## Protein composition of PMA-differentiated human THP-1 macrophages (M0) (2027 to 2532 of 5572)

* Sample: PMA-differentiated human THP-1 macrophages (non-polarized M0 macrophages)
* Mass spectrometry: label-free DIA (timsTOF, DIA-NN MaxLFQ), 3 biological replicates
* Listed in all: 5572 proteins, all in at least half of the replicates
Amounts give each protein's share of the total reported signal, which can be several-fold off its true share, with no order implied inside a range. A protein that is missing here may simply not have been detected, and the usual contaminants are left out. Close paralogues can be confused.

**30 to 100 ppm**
* ABCB7, Iron-sulfur clusters transporter ABCB7, mitochondrial
* ABCF3, ATP-binding cassette sub-family F member 3
* ACBD3, Golgi resident protein GCP60
* ACOT7, Cytosolic acyl coenzyme A thioester hydrolase
* ACP3, Prostatic acid phosphatase
* ACSF2, Medium-chain acyl-CoA ligase ACSF2, mitochondrial
* ACY1, Aminoacylase-1
* ADAM17, Disintegrin and metalloproteinase domain-containing protein 17
* ADAM9, Disintegrin and metalloproteinase domain-containing protein 9
* ADPRS, ADP-ribosylhydrolase ARH3
* ADSL, Adenylosuccinate lyase
* AGO2, Protein argonaute-2
* AKAP8L, A-kinase anchor protein 8-like
* ALCAM, CD166 antigen
* ALDH2, Aldehyde dehydrogenase, mitochondrial
* ALDH3B1, Aldehyde dehydrogenase family 3 member B1
* ALG11, GDP-Man:Man(3)GlcNAc(2)-PP-Dol alpha-1,2-mannosyltransferase
* ALG2, Alpha-1,3/1,6-mannosyltransferase ALG2
* ANO6, Anoctamin-6
* ANP32E, Acidic leucine-rich nuclear phosphoprotein 32 family member E
* AP3S1, AP-3 complex subunit sigma-1
* APH1A, Gamma-secretase subunit APH-1A
* ARFGAP1, ADP-ribosylation factor GTPase-activating protein 1
* ARFGAP2, ADP-ribosylation factor GTPase-activating protein 2
* ARFIP1, Arfaptin-1
* ARHGAP4, Rho GTPase-activating protein 4
* ARHGAP9, Rho GTPase-activating protein 9
* ARHGEF6, Rho guanine nucleotide exchange factor 6
* ARHGEF7, Rho guanine nucleotide exchange factor 7
* ARIH1, E3 ubiquitin-protein ligase ARIH1
* ARL3, ADP-ribosylation factor-like protein 3
* ARMC9, LisH domain-containing protein ARMC9
* ARMT1, Damage-control phosphatase ARMT1
* ATL2, Atlastin-2
* ATP2B4, Plasma membrane calcium-transporting ATPase 4
* ATXN10, Ataxin-10
* AUH, Methylglutaconyl-CoA hydratase, mitochondrial
* AUP1, Lipid droplet-regulating VLDL assembly factor AUP1
* BAIAP2, BAR/IMD domain-containing adapter protein 2
* BCAS2, Pre-mRNA-splicing factor SPF27
* BCAT2, Branched-chain-amino-acid aminotransferase, mitochondrial
* BCL2L13, Bcl-2-like protein 13
* BCL7C, B-cell CLL/lymphoma 7 protein family member C
* BOP1, Ribosome biogenesis protein BOP1
* BTK, Tyrosine-protein kinase BTK
* BUD31, Protein BUD31 homolog
* C11orf54, Ester hydrolase C11orf54
* C11orf68, UPF0696 protein C11orf68
* C2orf76, UPF0538 protein C2orf76
* CAB39L, Calcium-binding protein 39-like
* CAD, Multifunctional protein CAD
* CAMK1, Calcium/calmodulin-dependent protein kinase type 1
* CARHSP1, Calcium-regulated heat-stable protein 1
* CASP6, Caspase-6
* CBL, E3 ubiquitin-protein ligase CBL
* CBX1, Chromobox protein homolog 1
* CC2D1B, Coiled-coil and C2 domain-containing protein 1B
* CCDC124, Coiled-coil domain-containing protein 124
* CCDC22, Coiled-coil domain-containing protein 22
* CCDC6, Coiled-coil domain-containing protein 6
* CCDC90B, Coiled-coil domain-containing protein 90B, mitochondrial
* CCNK, Cyclin-K
* CCS, Copper chaperone for superoxide dismutase
* CD151, CD151 antigen
* CD46, Membrane cofactor protein
* CD47, Leukocyte surface antigen CD47
* CD58, Lymphocyte function-associated antigen 3
* CDC16, Cell division cycle protein 16 homolog
* CDK12, Cyclin-dependent kinase 12
* CEBPB, CCAAT/enhancer-binding protein beta
* CELF1, CUGBP Elav-like family member 1
* CEP170, Centrosomal protein of 170 kDa
* CHCHD4, Mitochondrial intermembrane space import and assembly protein 40
* CHIT1, Chitotriosidase-1
* CHLSN, Protein cholesin
* CHORDC1, Cysteine and histidine-rich domain-containing protein 1
* CHTOP, Chromatin target of PRMT1 protein
* CIAO2A, Cytosolic iron-sulfur assembly component 2A
* CIAPIN1, Anamorsin
* CKAP5, Cytoskeleton-associated protein 5
* CKMT1A, Creatine kinase U-type, mitochondrial
* CLIC6, Chloride intracellular channel protein 6
* CLNS1A, Methylosome subunit pICln
* CLPB, Mitochondrial disaggregase
* CLPTM1, Putative lipid scramblase CLPTM1
* CNOT1, CCR4-NOT transcription complex subunit 1
* CNOT9, CCR4-NOT transcription complex subunit 9
* COL7A1, Collagen alpha-1(VII) chain
* COMMD7, COMM domain-containing protein 7
* COMMD8, COMM domain-containing protein 8
* COPS3, COP9 signalosome complex subunit 3
* COPS5, COP9 signalosome complex subunit 5
* COPS7B, COP9 signalosome complex subunit 7b
* COQ8A, Atypical kinase COQ8A, mitochondrial
* COX20, Cytochrome c oxidase assembly protein COX20, mitochondrial
* COX7A2L, Cytochrome c oxidase subunit 7A2-like, mitochondrial
* CPM, Carboxypeptidase M
* CPQ, Carboxypeptidase Q
* CPSF1, Cleavage and polyadenylation specificity factor subunit 1
* CTSL, Procathepsin L
* CTTN, Src substrate cortactin
* CYB5A, Cytochrome b5
* CYP2S1, Cytochrome P450 2S1
* DCPS, m7GpppX diphosphatase
* DDAH2, Putative hydrolase DDAH2
* DDI2, Protein DDI1 homolog 2
* DDX18, ATP-dependent RNA helicase DDX18
* DDX3Y, ATP-dependent RNA helicase DDX3Y
* DDX49, Probable ATP-dependent RNA helicase DDX49
* DENND4B, DENN domain-containing protein 4B
* DERL1, Derlin-1
* DFFA, DNA fragmentation factor subunit alpha
* DGKZ, Diacylglycerol kinase zeta
* DHX16, Pre-mRNA-splicing factor ATP-dependent RNA helicase DHX16
* DIAPH1, Protein diaphanous homolog 1
* DLGAP4, Disks large-associated protein 4
* DNAJB12, DnaJ homolog subfamily B member 12
* DNAJC13, DnaJ homolog subfamily C member 13
* DNPH1, 5-hydroxymethyl-dUMP N-hydrolase
* DOCK10, Dedicator of cytokinesis protein 10
* DOK3, Docking protein 3
* DOP1B, Protein DOP1B
* DPAGT1, UDP-N-acetylglucosamine--dolichyl-phosphate N-acetylglucosaminephosphotransferase
* DPF2, Zinc finger protein ubi-d4
* DRAM2, DNA damage-regulated autophagy modulator protein 2
* DRAP1, Dr1-associated corepressor
* DRG2, Developmentally-regulated GTP-binding protein 2
* DYNC1LI2, Cytoplasmic dynein 1 light intermediate chain 2
* DZIP3, E3 ubiquitin-protein ligase DZIP3
* EHD1, EH domain-containing protein 1
* EIF2A, Eukaryotic translation initiation factor 2A
* EIF2B4, Translation initiation factor eIF2B subunit delta
* EIF2B5, Translation initiation factor eIF2B subunit epsilon
* ELMO1, Engulfment and cell motility protein 1
* ELOVL5, Very long chain fatty acid elongase 5
* EMC10, ER membrane protein complex subunit 10
* EMC4, ER membrane protein complex subunit 4
* EMC6, ER membrane protein complex subunit 6
* EMC7, Endoplasmic reticulum membrane protein complex subunit 7
* EMG1, Ribosomal RNA small subunit methyltransferase NEP1
* ENO2, Gamma-enolase
* ENOPH1, Enolase-phosphatase E1
* ERI3, ERI1 exoribonuclease 3
* ETFDH, Electron transfer flavoprotein-ubiquinone oxidoreductase, mitochondrial
* EXOSC2, Exosome complex component RRP4
* EXOSC5, Exosome complex component RRP46
* EXOSC9, Exosome complex component RRP45
* F11R, Junctional adhesion molecule A
* FAF1, FAS-associated factor 1
* FAM162A, Protein FAM162A
* FAM210A, Protein FAM210A
* FCGR1A, High affinity immunoglobulin gamma Fc receptor I
* FHIP2A, FHF complex subunit HOOK interacting protein 2A
* FHL3, Four and a half LIM domains protein 3
* FHOD1, FH1/FH2 domain-containing protein 1
* FKBP15, FK506-binding protein 15
* FMNL2, Formin-like protein 2
* FN1, Fibronectin
* FTH1, Ferritin heavy chain
* FTL, Ferritin light chain
* GAK, Cyclin-G-associated kinase
* GALC, Galactocerebrosidase
* GALK1, Galactokinase
* GALK2, N-acetylgalactosamine kinase
* GALNT7, N-acetylgalactosaminyltransferase 7
* GAPVD1, GTPase-activating protein and VPS9 domain-containing protein 1
* GCDH, Glutaryl-CoA dehydrogenase, mitochondrial
* GCSH, Glycine cleavage system H protein, mitochondrial
* GFPT1, Glutamine--fructose-6-phosphate aminotransferase [isomerizing] 1
* GGA1, ADP-ribosylation factor-binding protein GGA1
* GGACT, Gamma-glutamylaminecyclotransferase
* GGH, Gamma-glutamyl hydrolase
* GGPS1, Geranylgeranyl pyrophosphate synthase
* GGT1, Glutathione hydrolase 1 proenzyme
* GK, Glycerol kinase
* GLMP, Glycosylated lysosomal membrane protein
* GMFG, Glia maturation factor gamma
* GMPR2, GMP reductase 2
* GNPAT, Dihydroxyacetone phosphate acyltransferase
* GOSR1, Golgi SNAP receptor complex member 1
* GOT1, Aspartate aminotransferase, cytoplasmic
* GPAA1, GPI-anchor transamidase component GPAA1
* GRSF1, G-rich sequence factor 1
* GRWD1, Glutamate-rich WD repeat-containing protein 1
* GSTM1, Glutathione S-transferase Mu 1
* GTPBP4, GTP-binding protein 4
* HARS2, Histidine--tRNA ligase, mitochondrial
* HDHD2, Haloacid dehalogenase-like hydrolase domain-containing protein 2
* HEATR1, HEAT repeat-containing protein 1
* HERC4, Probable E3 ubiquitin-protein ligase HERC4
* HGS, Hepatocyte growth factor-regulated tyrosine kinase substrate
* HINT2, Adenosine 5'-monophosphoramidase HINT2
* HMGCS1, Hydroxymethylglutaryl-CoA synthase, cytoplasmic
* HNRNPAB, Heterogeneous nuclear ribonucleoprotein A/B
* HNRNPLL, Heterogeneous nuclear ribonucleoprotein L-like
* HS1BP3, HCLS1-binding protein 3
* HSD17B7, 3-keto-steroid reductase/17-beta-hydroxysteroid dehydrogenase 7
* HSDL1, Inactive hydroxysteroid dehydrogenase-like protein 1
* HSPBP1, Hsp70-binding protein 1
* HTT, Huntingtin
* IDE, Insulin-degrading enzyme
* IGBP1, Immunoglobulin-binding protein 1
* IGF2BP3, Insulin-like growth factor 2 mRNA-binding protein 3
* IL18, Interleukin-18
* ILK, Scaffold protein ILK
* INPPL1, Phosphatidylinositol 3,4,5-trisphosphate 5-phosphatase 2
* IPO9, Importin-9
* IQGAP2, Ras GTPase-activating-like protein IQGAP2
* IRAK4, Interleukin-1 receptor-associated kinase 4
* IRF2BP2, Interferon regulatory factor 2-binding protein 2
* IRF3, Interferon regulatory factor 3
* ITGA3, Integrin alpha-3
* ITGB7, Integrin beta-7
* ITM2B, Integral membrane protein 2B
* ITPR1, Inositol 1,4,5-trisphosphate-gated calcium channel ITPR1
* JPT2, Jupiter microtubule associated homolog 2
* KRR1, KRR1 small subunit processome component homolog
* LANCL2, LanC-like protein 2
* LARP1, La-related protein 1
* LCP2, Lymphocyte cytosolic protein 2
* LEMD3, Inner nuclear membrane protein Man1
* LPCAT3, Lysophospholipid acyltransferase 5
* LRCH4, Leucine-rich repeat and calponin homology domain-containing protein 4
* LRRC57, Leucine-rich repeat-containing protein 57
* LSS, Lanosterol synthase
* LUC7L3, Luc7-like protein 3
* LYAR, Cell growth-regulating nucleolar protein
* MAIP1, m-AAA protease-interacting protein 1, mitochondrial
* MANBA, Beta-mannosidase
* MAP2K1, Dual specificity mitogen-activated protein kinase kinase 1
* MAP3K7, Mitogen-activated protein kinase kinase kinase 7
* MAPK3, Mitogen-activated protein kinase 3
* MBD2, Methyl-CpG-binding domain protein 2
* MBOAT7, Membrane-bound acylglycerophosphatidylinositol O-acyltransferase MBOAT7
* MBP, Myelin basic protein
* MEF2D, Myocyte-specific enhancer factor 2D
* MEMO1, Protein MEMO1
* MFAP1, Microfibrillar-associated protein 1
* MFSD10, Major facilitator superfamily domain-containing protein 10
* MGAT2, Alpha-1,6-mannosyl-glycoprotein 2-beta-N-acetylglucosaminyltransferase
* MGST3, Glutathione S-transferase 3, mitochondrial
* MIA3, Transport and Golgi organization protein 1 homolog
* MIPEP, Mitochondrial intermediate peptidase
* MMAB, Corrinoid adenosyltransferase MMAB
* MRPL11, Large ribosomal subunit protein uL11m
* MRPL14, Large ribosomal subunit protein uL14m
* MRPL15, Large ribosomal subunit protein uL15m
* MRPL18, Large ribosomal subunit protein uL18m
* MRPL19, Large ribosomal subunit protein bL19m
* MRPL24, Large ribosomal subunit protein uL24m
* MRPL37, Large ribosomal subunit protein mL37
* MRPL39, Large ribosomal subunit protein mL39
* MRPL43, Large ribosomal subunit protein mL43
* MRPL44, Large ribosomal subunit protein mL44
* MRPL9, Large ribosomal subunit protein bL9m
* MRPS10, Small ribosomal subunit protein uS10m
* MRPS18A, Large ribosomal subunit protein mL66
* MRPS2, Small ribosomal subunit protein uS2m
* MRPS28, Small ribosomal subunit protein bS1m
* MRPS33, Small ribosomal subunit protein mS33
* MRPS5, Small ribosomal subunit protein uS5m
* MRPS7, Small ribosomal subunit protein uS7m
* MRPS9, Small ribosomal subunit protein uS9m
* MRRF, Ribosome-recycling factor, mitochondrial
* MT-CYB, Cytochrome b
* MT-ND1, NADH-ubiquinone oxidoreductase chain 1
* MT-ND4, NADH-ubiquinone oxidoreductase chain 4
* MTHFD1L, Monofunctional C1-tetrahydrofolate synthase, mitochondrial
* MTHFD2, Bifunctional methylenetetrahydrofolate dehydrogenase/cyclohydrolase, mitochondrial
* MTMR6, Phosphatidylinositol-3,5-bisphosphate 3-phosphatase MTMR6
* MYBBP1A, Myb-binding protein 1A
* MYO18A, Unconventional myosin-XVIIIa
* MYO9B, Unconventional myosin-IXb
* NAA10, N-alpha-acetyltransferase 10
* NADK2, NAD kinase 2, mitochondrial
* NCF4, Neutrophil cytosol factor 4
* NDRG1, Protein NDRG1
* NDRG3, Protein NDRG3
* NDUFA6, NADH dehydrogenase [ubiquinone] 1 alpha subcomplex subunit 6
* NDUFC1, NADH dehydrogenase [ubiquinone] 1 subunit C1, mitochondrial
* NDUFS6, NADH dehydrogenase [ubiquinone] iron-sulfur protein 6, mitochondrial
* NEMF, Ribosome quality control complex subunit NEMF
* NFYC, Nuclear transcription factor Y subunit gamma
* NIBAN1, Protein Niban 1
* NIF3L1, NIF3-like protein 1
* NIP7, 60S ribosome subunit biogenesis protein NIP7 homolog
* NLN, Neurolysin, mitochondrial
* NLRX1, NLR family member X1
* NPEPL1, Probable aminopeptidase NPEPL1
* NSMAF, Protein FAN
* NUDT2, Bis(5'-nucleosyl)-tetraphosphatase [asymmetrical]
* NUP107, Nuclear pore complex protein Nup107
* NUP133, Nuclear pore complex protein Nup133
* NUP155, Nuclear pore complex protein Nup155
* NUP188, Nucleoporin NUP188
* NUP37, Nucleoporin Nup37
* NUP43, Nucleoporin Nup43
* NUP54, Nucleoporin p54
* NUP62, Nuclear pore glycoprotein p62
* NUP85, Nuclear pore complex protein Nup85
* NUP88, Nuclear pore complex protein Nup88
* NUP98, Nuclear pore complex protein Nup98-Nup96
* OAT, Ornithine aminotransferase, mitochondrial
* ODR4, Protein odr-4 homolog
* OPA3, Optic atrophy 3 protein
* OPLAH, 5-oxoprolinase
* ORMDL1, ORM1-like protein 1
* OSBP, Oxysterol-binding protein 1
* OSTC, Oligosaccharyltransferase complex subunit OSTC
* OXSR1, Serine/threonine-protein kinase OSR1
* PAK1IP1, p21-activated protein kinase-interacting protein 1
* PCBD2, Pterin-4-alpha-carbinolamine dehydratase 2
* PDCL3, Phosducin-like protein 3
* PDXDC1, Pyridoxal-dependent decarboxylase domain-containing protein 1
* PEA15, Astrocytic phosphoprotein PEA-15
* PES1, Pescadillo homolog
* PEX16, Peroxisomal membrane protein PEX16
* PFAS, Phosphoribosylformylglycinamidine synthase
* PGM1, Phosphoglucomutase-1
* PHF6, PHD finger protein 6
* PHPT1, 14 kDa phosphohistidine phosphatase
* PI4KA, Phosphatidylinositol 4-kinase alpha
* PIGS, GPI-anchor transamidase component PIGS
* PIN4, Peptidyl-prolyl cis-trans isomerase NIMA-interacting 4
* PLAA, Phospholipase A-2-activating protein
* PLCG2, 1-phosphatidylinositol 4,5-bisphosphate phosphodiesterase gamma-2
* PLD4, 5'-3' exonuclease PLD4
* PLRG1, Pleiotropic regulator 1
* POFUT2, GDP-fucose protein O-fucosyltransferase 2
* POLR1C, DNA-directed RNA polymerases I and III subunit RPAC1
* POLR2A, DNA-directed RNA polymerase II subunit RPB1
* POLR2B, DNA-directed RNA polymerase II subunit RPB2
* POLR2C, DNA-directed RNA polymerase II subunit RPB3
* POLR2D, DNA-directed RNA polymerase II subunit RPB4
* POLR2H, DNA-directed RNA polymerases I, II, and III subunit RPABC3
* POLR2J, DNA-directed RNA polymerase II subunit RPB11-a
* PPID, Peptidyl-prolyl cis-trans isomerase D
* PPIL3, Peptidyl-prolyl cis-trans isomerase-like 3
* PPIL4, Peptidyl-prolyl cis-trans isomerase-like 4
* PPM1B, Protein phosphatase 1B
* PPM1G, Protein phosphatase 1G
* PPOX, Protoporphyrinogen oxidase
* PPP1R12A, Protein phosphatase 1 regulatory subunit 12A
* PPP3CA, Protein phosphatase 3 catalytic subunit alpha
* PPP4C, Serine/threonine-protein phosphatase 4 catalytic subunit
* PPP5C, Serine/threonine-protein phosphatase 5
* PPP6C, Serine/threonine-protein phosphatase 6 catalytic subunit
* PRKAG1, 5'-AMP-activated protein kinase subunit gamma-1
* PRRC2A, Protein PRRC2A
* PSEN1, Presenilin-1
* PSMG1, Proteasome assembly chaperone 1
* PTBP3, Polypyrimidine tract-binding protein 3
* PTGR1, Prostaglandin reductase 1
* PTPN12, Tyrosine-protein phosphatase non-receptor type 12
* PTPN7, Tyrosine-protein phosphatase non-receptor type 7
* PWP2, Periodic tryptophan protein 2 homolog
* Q6ZSR9, Uncharacterized protein FLJ45252
* QNG1, Queuosine 5'-phosphate N-glycosylase/hydrolase
* QPCTL, Glutaminyl-peptide cyclotransferase-like protein
* RAB32, Ras-related protein Rab-32
* RAB3GAP2, Rab3 GTPase-activating protein non-catalytic subunit
* RAB5A, Ras-related protein Rab-5A
* RABEP2, Rab GTPase-binding effector protein 2
* RABGGTB, Geranylgeranyl transferase type-2 subunit beta
* RABIF, Guanine nucleotide exchange factor MSS4
* RABL6, Rab-like protein 6
* RAE1, mRNA export factor RAE1
* RANBP10, Ran-binding protein 10
* RAP1GDS1, Rap1 GTPase-GDP dissociation stimulator 1
* RAP2B, Ras-related protein Rap-2b
* RARS2, Probable arginine--tRNA ligase, mitochondrial
* RB1, Retinoblastoma-associated protein
* RBM28, RNA-binding protein 28
* RBM3, RNA-binding protein 3
* RBM38, RNA-binding protein 38
* RBPJ, Recombining binding protein suppressor of hairless
* RDH10, Retinol dehydrogenase 10
* RDH13, Retinol dehydrogenase 13
* RDX, Radixin
* RENBP, N-acylglucosamine 2-epimerase
* RHEB, GTP-binding protein Rheb
* RHOT2, Mitochondrial Rho GTPase 2
* RMND1, Required for meiotic nuclear division protein 1 homolog
* RNF213, E3 ubiquitin-protein ligase RNF213
* RPS4Y1, Small ribosomal subunit protein eS4, Y isoform 1
* RRAGA, Ras-related GTP-binding protein A
* RRAS, Ras-related protein R-Ras
* RRS1, Ribosome biogenesis regulatory protein homolog
* RTF1, RNA polymerase-associated protein RTF1 homolog
* S100P, Protein S100-P
* SAR1B, Small COPII coat GTPase SAR1B
* SASH3, SAM and SH3 domain-containing protein 3
* SCAF4, SR-related and CTD-associated factor 4
* SCAMP1, Secretory carrier-associated membrane protein 1
* SCAMP4, Secretory carrier-associated membrane protein 4
* SCFD1, Sec1 family domain-containing protein 1
* SCO1, Protein SCO1 homolog, mitochondrial
* SCO2, Protein SCO2 homolog, mitochondrial
* SDHC, Succinate dehydrogenase cytochrome b560 subunit, mitochondrial
* SEPTIN6, Septin-6
* SEPTIN8, Septin-8
* SERINC1, Serine incorporator 1
* SF3B5, Splicing factor 3B subunit 5
* SF3B6, Splicing factor 3B subunit 6
* SHMT1, Serine hydroxymethyltransferase, cytosolic
* SIRPA, Tyrosine-protein phosphatase non-receptor type substrate 1
* SKIC8, Superkiller complex protein 8
* SLC12A6, Solute carrier family 12 member 6
* SLC25A19, Mitochondrial thiamine pyrophosphate carrier
* SLC25A30, Kidney mitochondrial carrier protein 1
* SLC35B2, Adenosine 3'-phospho 5'-phosphosulfate transporter 1
* SLC7A5, Large neutral amino acids transporter small subunit 1
* SLTM, SAFB-like transcription modulator
* SMARCA4, SWI/SNF-related matrix-associated actin-dependent regulator of chromatin subfamily A member 4
* SMARCE1, SWI/SNF-related matrix-associated actin-dependent regulator of chromatin subfamily E member 1
* SMC3, Structural maintenance of chromosomes protein 3
* SNAP23, Synaptosomal-associated protein 23
* SNAP29, Synaptosomal-associated protein 29
* SNF8, Vacuolar-sorting protein SNF8
* SNTB1, Beta-1-syntrophin
* SORL1, Sortilin-related receptor
* SPAG9, C-Jun-amino-terminal kinase-interacting protein 4
* SPP1, Osteopontin
* SPTLC1, Serine palmitoyltransferase 1
* SQSTM1, Sequestosome-1
* SRP19, Signal recognition particle 19 kDa protein
* STAG2, Cohesin subunit SA-2
* STAM2, Signal transducing adapter molecule 2
* STAT3, Signal transducer and activator of transcription 3
* STAU1, Double-stranded RNA-binding protein Staufen homolog 1
* STK38, Serine/threonine-protein kinase 38
* STK4, Serine/threonine-protein kinase 4
* STX6, Syntaxin-6
* SUMF2, Inactive C-alpha-formylglycine-generating enzyme 2
* SUMO1, Small ubiquitin-related modifier 1
* SUPV3L1, ATP-dependent RNA helicase SUPV3L1, mitochondrial
* SWAP70, Switch-associated protein 70
* SYAP1, Synapse-associated protein 1
* TACC1, Transforming acidic coiled-coil-containing protein 1
* TBC1D10B, TBC1 domain family member 10B
* TBC1D24, TBC1 domain family member 24
* TBC1D9B, TBC1 domain family member 9B
* TBCB, Tubulin-folding cofactor B
* TBCC, Tubulin-specific chaperone C
* TBRG4, FAST kinase domain-containing protein 4
* TCOF1, Treacle protein
* THOC1, THO complex subunit 1
* THOC5, THO complex subunit 5
* THOC6, THO complex subunit 6
* TIGAR, Fructose-2,6-bisphosphatase TIGAR
* TIMM21, Mitochondrial import inner membrane translocase subunit Tim21
* TIMM8A, Mitochondrial import inner membrane translocase subunit Tim8 A
* TIMM8B, Mitochondrial import inner membrane translocase subunit Tim8 B
* TIMM9, Mitochondrial import inner membrane translocase subunit Tim9
* TLE3, Transducin-like enhancer protein 3
* TLK2, Serine/threonine-protein kinase tousled-like 2
* TM9SF1, Transmembrane 9 superfamily member 1
* TMBIM6, Bax inhibitor 1
* TMEM11, Transmembrane protein 11, mitochondrial
* TMEM214, Transmembrane protein 214
* TMEM30A, Cell cycle control protein 50A
* TMEM63B, Mechanosensitive cation channel TMEM63B
* TMEM70, Transmembrane protein 70, mitochondrial
* TMEM87B, Transmembrane protein 87B
* TMX2, Thioredoxin-related transmembrane protein 2
* TMX4, Thioredoxin-related transmembrane protein 4
* TNFAIP8, Tumor necrosis factor alpha-induced protein 8
* TNFAIP8L2, Tumor necrosis factor alpha-induced protein 8-like protein 2
* TOMM34, Mitochondrial import receptor subunit TOM34
* TOR1A, Torsin-1A
* TP53BP1, TP53-binding protein 1
* TP53RK, EKC/KEOPS complex subunit TP53RK
* TRAPPC5, Trafficking protein particle complex subunit 5
* TRIM21, E3 ubiquitin-protein ligase TRIM21
* TRIP10, Cdc42-interacting protein 4
* TST, Thiosulfate sulfurtransferase
* TTYH3, Protein tweety homolog 3
* UBA6, Ubiquitin-like modifier-activating enzyme 6
* UBE2E1, Ubiquitin-conjugating enzyme E2 E1
* UBE2R2, Ubiquitin-conjugating enzyme E2 R2
* UBE2V2, Ubiquitin-conjugating enzyme E2 variant 2
* UBE2Z, Ubiquitin-conjugating enzyme E2 Z
* UBR4, E3 ubiquitin-protein ligase UBR4
* UGDH, UDP-glucose 6-dehydrogenase
* UMPS, Uridine 5'-monophosphate synthase
* USP10, Ubiquitin carboxyl-terminal hydrolase 10
* USP3, Ubiquitin carboxyl-terminal hydrolase 3
* USP9X, Ubiquitin carboxyl-terminal hydrolase 9X
* VPS41, Vacuolar protein sorting-associated protein 41 homolog
* VPS4A, Vacuolar protein sorting-associated protein 4A
* VWA8, von Willebrand factor A domain-containing protein 8
* WAS, Actin nucleation-promoting factor WAS
* WASH3P/WASH2P, Putative WAS protein family homolog 3
* WASHC4, WASH complex subunit 4
* WASHC5, WASH complex subunit 5
* WDFY1, WD repeat and FYVE domain-containing protein 1
* WDR43, WD repeat-containing protein 43
* WIPI2, WD repeat domain phosphoinositide-interacting protein 2
* WNK1, Serine/threonine-protein kinase WNK1
* XPNPEP3, Xaa-Pro aminopeptidase 3
* XRCC4, DNA repair protein XRCC4
* YARS2, Tyrosine--tRNA ligase, mitochondrial
* YIF1B, Protein YIF1B
* YME1L1, ATP-dependent zinc metalloprotease YME1L1
* ZC3HAV1, Zinc finger CCCH-type antiviral protein 1
* ZNFX1, NFX1-type zinc finger-containing protein 1